Title: Lipids detected in the cerebral cortex of 3-week-old C57BL/6N mice by positive-mode LC-MS [1-252 of 505]

Cerebral cortex was taken from saline-perfused male and female C57BL/6NCrl mice at 3 weeks of age, a period of active cortical myelination and synapse maturation. Its lipids were extracted into methyl tert-butyl ether and analysed by reversed-phase LC-MS in positive ion mode.

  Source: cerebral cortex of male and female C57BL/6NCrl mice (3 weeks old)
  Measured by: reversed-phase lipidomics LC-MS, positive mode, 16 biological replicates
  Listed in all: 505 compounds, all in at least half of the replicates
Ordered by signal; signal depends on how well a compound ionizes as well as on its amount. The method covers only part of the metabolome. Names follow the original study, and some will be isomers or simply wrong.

1. PC 16:0_16:0
2. PC 16:0_18:0
3. PC 18:0_20:4
4. PC 16:0_22:6
5. SM 18:1;O2/18:0
6. PC 16:0_16:1
7. PC 14:0_16:0
8. PC 18:1_20:4
9. PC 18:1_18:1
10. PC 18:0_22:6
11. PC 18:1_22:6
12. PE 38:6
13. PC O-34:1 or PC P-34:0
14. PC 16:0_20:3
15. PE P-36:4 or PE O-36:5
16. PC 16:0_22:4
17. PC O-32:0
18. PC 18:0_22:4
19. Cer 18:2;O2/18:0
20. PE P-18:1_20:3 or PE O-18:2_20:3
21. Cer 18:1;O2/18:0
22. PE 36:4
23. PC 18:1_18:2
24. PC 17:0_18:1
25. PC 16:0_17:1
26. PC 16:0_22:5
27. PC 15:0_16:0
28. PC 36:1
29. PC P-32:0 or PC O-32:1
30. PE O-18:1_22:4 or PE P-18:0_22:4
31. PE P-18:1_16:0 or PE O-18:2_16:0
32. PC 20:1_20:4
33. PC 38:2
34. SM 18:1;O2/16:0
35. PC 18:1_20:1
36. PC O-34:0
37. LPC 16:0
38. GlcCer 42:1;O2
39. PS 18:0_22:4
40. PC 18:0_22:5
41. PC 17:0_20:4
42. PC 38:3
43. PC 18:0_20:1
44. PC 18:1_20:3
45. PC O-36:4 or PC P-36:3
46. PC 16:0_24:4
47. PC 20:2_20:4
48. PE O-39:5 or PE P-39:4
49. PE P-18:1_22:4 or PE O-18:2_22:4
50. PC 22:0_18:1
51. PE O-40:10 or PE P-40:9
52. PC 18:0_18:0
53. PE O-38:6 or PE P-38:5
54. Cholesterol
55. DG 18:0_20:4
56. SM 42:2;O2 | seen in 15 of 16
57. PC 20:4_22:6
58. PC 18:2_20:4
59. PC 38:4
60. PC O-32:1 or PC P-32:0
61. PC 16:1_20:4
62. PE 18:0_20:3
63. PC 36:5
64. PE O-37:2 or PE P-37:1
65. PC 17:0_22:6
66. PE 16:0_22:5
67. PC 42:7
68. TG 50:0
69. PE P-36:3 or PE O-36:4
70. PC O-30:0
71. PE P-18:1_20:2 or PE O-18:2_20:2
72. PC 18:0_20:3
73. PC O-38:5 or PC P-38:4
74. PI 34:0
75. TG 16:0_16:0_18:1
76. PC 20:4_20:4
77. TG 14:0_16:0_18:0
78. PC 16:1_22:6
79. PC 24:0_18:1
80. LPC 18:1
81. PC 36:0
82. Cer 20:1;O2/18:0
83. PC 16:0_17:0
84. HexCer 18:1;O2/26:5
85. TG 16:0_16:0_22:6
86. PC 18:0_24:4
87. PC 16:0_18:3
88. TG 16:0_18:0_18:1
89. PC 17:1_18:1
90. PC 36:2
91. DG 34:1
92. HexCer 18:1;O2/20:0
93. TG 16:0_18:0_22:6
94. PE P-18:1_22:5 or PE O-18:2_22:5
95. TG 16:0_18:1_22:6
96. PC P-38:6 or PC O-38:7
97. PC 38:5
98. PC 22:1_20:4
99. DG 16:0_22:6
100. PC 22:6_22:6
101. PC 20:0_20:4
102. SM 36:2;O3
103. PE 44:12
104. PC 40:7
105. PC O-38:4 or PC P-38:3
106. PE 18:1_18:2
107. PC 42:4
108. PE P-16:0_24:4 or PE O-16:1_24:4
109. SHexCer 18:1;O2/22:1;O
110. PE 16:1_18:1
111. PC P-38:4 or PC O-38:5
112. PE O-18:2_20:4 or PE P-18:1_20:4
113. HexCer 18:0;O3/21:1;O
114. PC O-34:2 or PC P-34:1
115. PC 18:0_24:6
116. PC O-40:7 or PC P-40:6
117. PE 17:0_20:4
118. PC 38:1
119. SM 36:1;O2
120. PC O-36:2 or PC P-36:1
121. DG 16:0_20:4
122. PI 38:4
123. DG 18:1_20:4
124. TG 16:0_18:0_20:4
125. TG 16:0_18:1_18:1
126. PC 35:2
127. PE 42:10
128. PC 14:0_20:4
129. SM 38:0;O3
130. PI 40:6
131. PC 14:0_14:0
132. LPE 18:0
133. PC 18:2_18:2
134. PE P-18:0_24:5 or PE O-18:1_24:5
135. PC 35:0
136. PE O-37:1 or PE P-37:0
137. PC 32:2
138. PE O-42:9 or PE P-42:8
139. CAR 20:4
140. PC P-38:5 or PC O-38:6
141. PC 44:8
142. PC 32:0
143. PC 37:4
144. PE 40:7
145. PC 37:7
146. PE 16:0_20:3
147. PC 37:2
148. TG 16:0_22:6_22:6
149. PG 18:2_18:2
150. Cer 42:1;O2
151. PC 33:1
152. PS 40:7
153. PC 37:0
154. PC 22:0_18:2
155. PC O-36:3 or PC P-36:2
156. Cer 18:1;O2/16:0
157. PC 40:5
158. TG 16:0_18:1_20:4
159. PC 14:0_16:1
160. PE P-20:0_20:4 or PE O-20:1_20:4
161. CAR 18:0
162. SM 34:0;O2
163. TG 16:0_20:4_22:6
164. LPC 20:4
165. PC 16:0_9:0;CHO
166. PC O-39:7 or PC P-39:6
167. PE 42:7
168. PC 42:5
169. PC 34:3
170. Sphingosine
171. PE 18:1_20:3
172. TG 16:0_16:0_20:4
173. Cer 40:1;O2
174. PE 16:1_20:4
175. DG 18:0_22:6
176. PC 36:4
177. PC 34:0
178. PC 42:6
179. DG 16:0_18:1
180. PE 16:1_22:6
181. PS 38:5
182. TG 18:0_18:0_20:4
183. PC 46:10
184. SM 18:2;O2/20:0
185. PC O-40:9 or PC P-40:8
186. TG 16:0_18:1_18:2
187. TG 18:0_18:1_20:4
188. PE O-40:5 or PE P-40:4
189. BMP 22:6_22:6
190. PC 14:0_22:6
191. PE P-16:0_16:1
192. PE O-33:1 or PE P-33:0
193. PC 22:1_18:2
194. TG 16:0_16:1_18:1
195. SM 40:0;O3
196. HexCer 18:1;O2/18:0
197. HexCer 37:0;O3
198. PC 40:3
199. PE 40:6
200. PC 24:0_18:2
201. PC 39:5
202. PC 39:4
203. DG 18:0_18:2
204. PC 35:7
205. PC O-40:5 or PC P-40:4
206. TG 14:0_16:0_18:1
207. Cer 18:2;O2/20:0
208. PC 42:9
209. PE O-41:7 or PE P-41:6
210. PC 24:0_20:4
211. SM 38:0;O2
212. PC O-36:0
213. PE O-36:4 or PE P-36:3
214. PS 40:1
215. PC 22:0_20:4
216. DG 34:2
217. TG 56:7
218. PC 16:0_24:0
219. SM 40:4;O3
220. TG 18:0_18:1_18:2
221. PC P-34:2 or PC O-34:3
222. PE 17:0_18:1
223. PE 19:0_18:1
224. CAR 14:0
225. LPC 22:6
226. PE 46:10
227. TG 16:0_18:2_22:6
228. TG 18:0_18:1_18:1
229. PC 41:3
230. PE O-35:2 or PE P-35:1
231. Cer 41:1;O2
232. TG 18:0_18:1_22:6
233. PC 44:9
234. PE 42:9
235. PC 15:0_20:4
236. LPE 16:0
237. DG 16:0_16:0
238. SM 42:0;O3
239. TG 16:0_18:0_20:1
240. PE O-32:0
241. PE O-38:5 or PE P-38:4 | seen in 12 of 16
242. PC O-35:7 or PC P-35:6
243. PE 36:5
244. DG 18:0_18:0
245. PC 31:1
246. TG 18:0_20:4_20:4
247. PC 15:0_18:2
248. PE 44:11
249. PE 41:6
250. PS 42:5
251. PE O-41:4 or PE P-41:3
252. SM 42:1;O3

Dipalmitoyl PC 16:0_16:0 leads, followed by PC 16:0_18:0 and the arachidonoyl PC 18:0_20:4, then PC 16:0_22:6 and stearoyl sphingomyelin. This method cannot tell glucosyl from galactosyl ceramides, although in brain the latter predominate.